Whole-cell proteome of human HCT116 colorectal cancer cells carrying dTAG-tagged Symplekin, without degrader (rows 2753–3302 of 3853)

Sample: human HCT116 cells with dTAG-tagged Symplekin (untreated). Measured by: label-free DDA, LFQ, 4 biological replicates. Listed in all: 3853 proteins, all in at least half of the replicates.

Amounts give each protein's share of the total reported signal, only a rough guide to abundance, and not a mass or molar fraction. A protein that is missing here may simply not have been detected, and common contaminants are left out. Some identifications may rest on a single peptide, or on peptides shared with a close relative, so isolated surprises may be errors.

| symbol | share (ppm) |
| --- | --- |
| KLC3 | 39 |
| HLTF | 39 |
| POGZ | 39 |
| HS1BP3 | 39 |
| RIOK1 | 39 |
| RAB3GAP1 | 38 |
| GLTP | 38 |
| NIFK | 38 |
| CNPY3 | 38 |
| POLR1A | 38 |
| VMA12 | 38 |
| SNCG | 38 |
| METTL3 | 38 |
| MAN2B1 | 38 |
| AAR2 | 38 |
| CUTC | 38 |
| TFB2M | 38 |
| CDK5 | 38 |
| MMGT1 | 38 |
| MCAT | 38 |
| WAPL | 38 |
| ATXN2 | 38 |
| SMARCA5/SMARCA1 | 38 |
| PIP4K2B | 38 |
| GGA1 | 38 |
| H2AZ2/H2AZ1 | 38 |
| DCAF13 | 38 |
| DHPS | 38 |
| MYO1E/MYO1F | 38 |
| VPS37B | 38 |
| ADNP | 38 |
| GID8 | 38 |
| CASP6 | 38 |
| NOP2 | 38 |
| MRPL34 | 38 |
| KLHDC4 | 38 |
| AKT1 | 38 |
| RBM38/RBM24 | 38 |
| VTI1A | 38 |
| CEP131 | 38 |
| DIS3L2 | 38 |
| MAPK3 | 38 |
| PDCD2L | 38 |
| HARS2 | 37 |
| ANAPC7 | 37 |
| ARL2 | 37 |
| RACGAP1 | 37 |
| TGOLN2 | 37 |
| ITPK1 | 37 |
| PRPF39 | 37 |
| SUPV3L1 | 37 |
| CHTOP | 37 |
| RPS6KB1 | 37 |
| AVL9 | 37 |
| SDC1 | 37 |
| INTS3 | 37 |
| EIF4EBP1 | 37 |
| NDUFA11 | 37 |
| MRPS12 | 37 |
| USP3 | 37 |
| GIT1 | 37 |
| PRKAA1 | 37 |
| MAPK14 | 37 |
| VPS36 | 37 |
| ACTR10 | 37 |
| CDC16 | 37 |
| IWS1 | 37 |
| XPO7 | 37 |
| MCRIP1 | 37 |
| MRPL58 | 37 |
| TOX4 | 37 |
| ZNF638 | 37 |
| CBX8 | 37 |
| REPS1 | 37 |
| POLA2 | 37 |
| SACM1L | 37 |
| AKAP8L | 37 |
| RAB3GAP2 | 37 |
| CHUK | 37 |
| HSPE1-MOB4 | 37 |
| ORC5 | 37 |
| DDX54 | 37 |
| RPUSD2 | 37 |
| GRK2 | 37 |
| NPC1 | 37 |
| F2RL1 | 36 |
| ZNHIT6 | 36 |
| TRIOBP | 36 |
| GPKOW | 36 |
| CFDP1 | 36 |
| PEX11B | 36 |
| GOSR1 | 36 |
| PELP1 | 36 |
| AP2S1 | 36 |
| VAC14 | 36 |
| CIAO1 | 36 |
| IGF2R | 36 |
| TTC27 | 36 |
| SPAG7 | 36 |
| IPO8 | 36 |
| TBK1 | 36 |
| BCL2L1 | 36 |
| SMARCAD1 | 36 |
| FBXO6 | 36 |
| SAR1B | 36 |
| DVL2 | 36 |
| GOLGA2 | 36 |
| LRSAM1 | 36 |
| TGM2 | 36 |
| PRNP | 36 |
| NUDCD3 | 36 |
| PLK1 | 36 |
| KIFC1 | 36 |
| MACROD1 | 36 |
| KAT8 | 36 |
| CHMP6 | 36 |
| MEPCE | 36 |
| GATB | 36 |
| NFYC | 36 |
| RABGGTB | 35 |
| SLC35F2 | 35 |
| ARMC10 | 35 |
| RAB9A | 35 |
| MTERF3 | 35 |
| CD58 | 35 |
| MCU | 35 |
| BCL10 | 35 |
| ASCC2 | 35 |
| POLR2G | 35 |
| YIF1B | 35 |
| CLU | 35 |
| RAP2C | 35 |
| STK3 | 35 |
| MLST8 | 35 |
| SOAT1 | 35 |
| PRPF38A | 35 |
| MNAT1 | 35 |
| CDC34 | 35 |
| KAT7 | 35 |
| GOLM2 | 35 |
| APP | 35 |
| GUK1 | 35 |
| GOLPH3L | 35 |
| SRGAP1 | 35 |
| OSBPL11 | 35 |
| CNOT9 | 35 |
| ATP6V0A1 | 35 |
| TIMM9 | 35 |
| TSPAN14 | 35 |
| DSCC1 | 35 |
| BCS1L | 35 |
| EPS8L2 | 35 |
| FNTA | 35 |
| GNA13 | 35 |
| NUF2 | 34 |
| PDHX | 34 |
| PDIA5 | 34 |
| CNOT2 | 34 |
| TRMT5 | 34 |
| RNF114 | 34 |
| IRGQ | 34 |
| ORC6 | 34 |
| SH3GLB1 | 34 |
| MRPS21 | 34 |
| ERCC6L | 34 |
| SLC12A2 | 34 |
| P4HA2 | 34 |
| CDC23 | 34 |
| PEPD | 34 |
| UTP23 | 34 |
| FUCA1 | 34 |
| PISD | 34 |
| NAPG | 34 |
| NUDT19 | 34 |
| SDHC | 34 |
| CHAC2 | 34 |
| TAP1 | 34 |
| SHCBP1 | 34 |
| ZW10 | 34 |
| COX7A2L | 34 |
| NAGK | 34 |
| LNPK | 34 |
| CD320 | 34 |
| HSPA2 | 34 |
| ORC4 | 34 |
| APOO | 34 |
| DOCK7 | 34 |
| MED20 | 34 |
| TIMMDC1 | 34 |
| PAPSS2 | 34 |
| NFKB1 | 33 |
| QSER1 | 33 |
| PLPP2 | 33 |
| URB1 | 33 |
| LAMC1 | 33 |
| STARD7 | 33 |
| PPP1R13L | 33 |
| RAB4A | 33 |
| DLGAP5 | 33 |
| POGLUT3 | 33 |
| DDA1 | 33 |
| KIF20A | 33 |
| GULP1 | 33 |
| MOSPD1 | 33 |
| NCBP2 | 33 |
| PGM5 | 33 |
| DDI2 | 33 |
| PHF6 | 33 |
| BICD2 | 33 |
| TEAD1 | 33 |
| UBE3C | 33 |
| LSM14B | 33 |
| MIA3 | 33 |
| DCUN1D1 | 33 |
| NUBP1 | 33 |
| ARID1A | 33 |
| CRELD2 | 33 |
| ATE1 | 33 |
| NUDT9 | 33 |
| LPCAT3 | 33 |
| PUS1 | 33 |
| GNL3L | 33 |
| ARHGAP17 | 33 |
| GINS3 | 33 |
| IFIT5 | 33 |
| PSME3IP1 | 33 |
| ZC3H11A | 33 |
| CLPTM1L | 33 |
| SAFB/SAFB2 | 33 |
| SFSWAP | 32 |
| ARHGEF16 | 32 |
| NR2F2 | 32 |
| SRPK2 | 32 |
| TNFRSF10A | 32 |
| GTF3C4 | 32 |
| RRM2B | 32 |
| TBC1D10B | 32 |
| ANAPC2 | 32 |
| MSMO1 | 32 |
| TFIP11 | 32 |
| JUNB | 32 |
| CWC22 | 32 |
| RPS19BP1 | 32 |
| ELOVL1 | 32 |
| RPRD2 | 32 |
| CCND1 | 32 |
| RIN1 | 32 |
| SENP3 | 32 |
| SERF2 | 32 |
| ZC3H4 | 32 |
| FOXRED1 | 32 |
| MRPS18A | 32 |
| PDE6D | 32 |
| METTL5 | 32 |
| FRG1 | 32 |
| MIEF1 | 32 |
| OAS3 | 32 |
| DNAJB12 | 32 |
| RRAGA/RRAGB | 32 |
| GATAD2A | 32 |
| RHPN2 | 32 |
| USP19 | 32 |
| DCAF1 | 32 |
| CLDN3/CLDN4/CLDN9/… | 32 |
| RNF25 | 32 |
| ISY1 | 32 |
| PLBD2 | 31 |
| FLOT2 | 31 |
| DDHD1 | 31 |
| SLC27A3 | 31 |
| MED15 | 31 |
| HEATR3 | 31 |
| DPCD | 31 |
| MIPEP | 31 |
| MFF | 31 |
| ANKRD17 | 31 |
| UQCC1 | 31 |
| MACF1 | 31 |
| CETN3 | 31 |
| ALG1 | 31 |
| MFN2 | 31 |
| ATP6AP2 | 31 |
| XAB2 | 31 |
| FAM169A | 31 |
| INTS11 | 31 |
| UTP4 | 31 |
| TUBGCP2 | 31 |
| PKMYT1 | 31 |
| SLK | 31 |
| CSRP2 | 31 |
| SMARCC2 | 31 |
| TRMT1L | 31 |
| UTP14A/UTP14C | 31 |
| MET | 31 |
| CCNDBP1/HDDC3/MYH15 | 31 |
| ATP6AP1 | 31 |
| ENOSF1 | 31 |
| CALCOCO2 | 31 |
| RBM15 | 31 |
| BRCC3 | 31 |
| STIM1 | 30 |
| GSDMD | 30 |
| AHNAK2 | 30 |
| RBM27 | 30 |
| ADAM10 | 30 |
| TBCC | 30 |
| RBM22 | 30 |
| DHX37 | 30 |
| AMPD2 | 30 |
| CTU2 | 30 |
| WAC | 30 |
| TAB2 | 30 |
| TMEM87A | 30 |
| MPRIP | 30 |
| NT5DC2 | 30 |
| PRCP | 30 |
| NUDT4 | 30 |
| NDC80 | 30 |
| LIMD1 | 30 |
| EBNA1BP2 | 30 |
| OSBPL3 | 30 |
| RETREG3 | 30 |
| INTS2 | 30 |
| ABCC1 | 30 |
| CCDC25 | 30 |
| C9orf78 | 30 |
| GINS1 | 30 |
| DDX31 | 30 |
| PALM | 30 |
| NUDCD2 | 30 |
| DDX10 | 30 |
| RAB5B | 30 |
| CDC37L1 | 30 |
| TBC1D9B | 30 |
| UBE2A | 30 |
| LPP | 30 |
| KDM3B | 29 |
| ATXN7L3B | 29 |
| HOOK1 | 29 |
| MAEA | 29 |
| BPIFB6 | 29 |
| PTRH1 | 29 |
| VCPIP1 | 29 |
| UBE4A | 29 |
| GEMIN2 | 29 |
| MT-ND5 | 29 |
| SPG21 | 29 |
| GLYR1 | 29 |
| ADAM9 | 29 |
| PPM1A/PPM1B | 29 |
| DLGAP4 | 29 |
| CBL | 29 |
| SHC1 | 29 |
| MED22 | 29 |
| RRP15 | 29 |
| MGME1 | 29 |
| OXSM | 29 |
| MINPP1 | 29 |
| MED1 | 29 |
| ERC1 | 29 |
| RPS6KA4 | 29 |
| LRCH3 | 29 |
| XPO6 | 28 |
| NIT1 | 28 |
| PRKCD | 28 |
| CCDC12 | 28 |
| PRAF2 | 28 |
| CBX5 | 28 |
| AP1S1 | 28 |
| RAI14 | 28 |
| NELFE | 28 |
| OS9 | 28 |
| WDR11 | 28 |
| DCTD | 28 |
| RCOR1/RCOR3 | 28 |
| PLCG1 | 28 |
| GPATCH4 | 28 |
| TMEM9 | 28 |
| AGTRAP | 28 |
| SEC16A | 28 |
| SARG | 28 |
| RALY | 28 |
| SYMPK | 28 |
| COG4 | 28 |
| FAM83H | 28 |
| WFS1 | 28 |
| HMGN1 | 28 |
| PPIP5K1/PPIP5K2 | 28 |
| NCOA2 | 28 |
| TMEM9B | 28 |
| PARP2 | 28 |
| PAXX | 28 |
| DNAJC13 | 28 |
| PCYOX1L | 28 |
| TACO1 | 28 |
| HIF1AN | 28 |
| ATP2B4 | 28 |
| RCC1L | 28 |
| COMMD4 | 28 |
| SUGP1 | 28 |
| UFSP2 | 28 |
| CEP170 | 27 |
| ZFP91 | 27 |
| ERBIN | 27 |
| PCK2 | 27 |
| TMUB1 | 27 |
| CTU1 | 27 |
| THOC5 | 27 |
| SSNA1 | 27 |
| METTL13 | 27 |
| TRAM1 | 27 |
| CASP3 | 27 |
| CHURC1 | 27 |
| PRKAB1 | 27 |
| TMF1 | 27 |
| UGT8 | 27 |
| CSPG4 | 27 |
| RABGAP1 | 27 |
| FAM83D | 27 |
| DERA | 27 |
| SCAF8 | 27 |
| NCOA5 | 27 |
| VPS26B | 27 |
| DDX41 | 27 |
| PHLDA1 | 27 |
| PTPMT1 | 27 |
| EPN3/EPN1 | 27 |
| NME3 | 27 |
| GTF3C3 | 27 |
| PIGK | 27 |
| PAK4 | 27 |
| AURKAIP1 | 27 |
| CUL5 | 27 |
| DIP2B | 27 |
| POLD2 | 27 |
| ZC3H18 | 27 |
| TMEM165 | 27 |
| ZBTB7A | 27 |
| RSL1D1 | 27 |
| ZFR | 27 |
| GALNT2 | 27 |
| GLRX | 27 |
| HMGCL/HMGCLL1 | 27 |
| SKA3 | 27 |
| UBR5 | 27 |
| LLGL2 | 27 |
| RAB8B | 27 |
| PLD3 | 27 |
| USP33 | 27 |
| SMN1 | 27 |
| UTP20 | 27 |
| SLC67A1 | 27 |
| DLG3 | 27 |
| SUPT6H | 26 |
| ALDH4A1 | 26 |
| RPP30 | 26 |
| EIF2B4 | 26 |
| MMAB | 26 |
| SLC38A5 | 26 |
| TRIP11 | 26 |
| NT5C3A | 26 |
| CDC26 | 26 |
| EEFSEC | 26 |
| KDSR | 26 |
| RPTOR | 26 |
| INTS13 | 26 |
| NECAP2 | 26 |
| GPAT4 | 26 |
| SIRT1 | 26 |
| WTAP | 26 |
| LZTFL1 | 26 |
| PINX1/SOX7 | 26 |
| MKKS | 26 |
| MND1 | 26 |
| SDCBP | 26 |
| CYB5R1 | 26 |
| OTUD4 | 26 |
| TRIP4 | 26 |
| MEAK7 | 26 |
| GSK3A | 26 |
| TOE1 | 26 |
| TUBGCP3 | 26 |
| VAV2 | 26 |
| ZNF787 | 26 |
| RAB3B | 26 |
| CCDC86 | 25 |
| SLC25A12 | 25 |
| PRRC2A | 25 |
| SNX4 | 25 |
| ST14 | 25 |
| CEP55 | 25 |
| TOM1L1 | 25 |
| EMC8 | 25 |
| EPN2 | 25 |
| TMEM223 | 25 |
| CDC40 | 25 |
| CDK4 | 25 |
| TRIM16L/TRIM16 | 25 |
| HRAS | 25 |
| FERMT1 | 25 |
| PTGFRN | 25 |
| AGPAT5 | 25 |
| MRPL35 | 25 |
| USP48 | 25 |
| CNOT11 | 25 |
| TBC1D4 | 25 |
| CUEDC2 | 25 |
| ERMP1 | 25 |
| SFXN4 | 25 |
| PIH1D1 | 25 |
| EPS8 | 25 |
| ANAPC1 | 25 |
| POLD1 | 25 |
| ECT2 | 25 |
| AMFR | 25 |
| COQ7 | 25 |
| EI24 | 25 |
| INTS1 | 25 |
| FOXJ3 | 25 |
| OVCA2 | 25 |
| WDR33 | 25 |
| ATG4B | 25 |
| UBL7 | 25 |
| RFK | 25 |
| TMEM181 | 25 |
| CD109 | 25 |
| TMEM201 | 25 |
| POLR3A | 25 |
| CREBBP/EP300 | 24 |
| HMGA2 | 24 |
| FHIP2A | 24 |
| LRRFIP2 | 24 |
| NGDN | 24 |
| UBE2E1 | 24 |
| AIDA | 24 |
| CTDP1 | 24 |
| TMBIM1 | 24 |
| CXADR | 24 |
| LDAH | 24 |
| AURKA | 24 |
| ADPRS | 24 |
| MAN1A2 | 24 |
| PEX3 | 24 |
| CPSF4 | 24 |
| ANKRD13A/ANKRD13D | 24 |
| BMS1 | 24 |
| TEX264 | 24 |
| SELENOI | 24 |
| C17orf75 | 24 |
| NADK2 | 24 |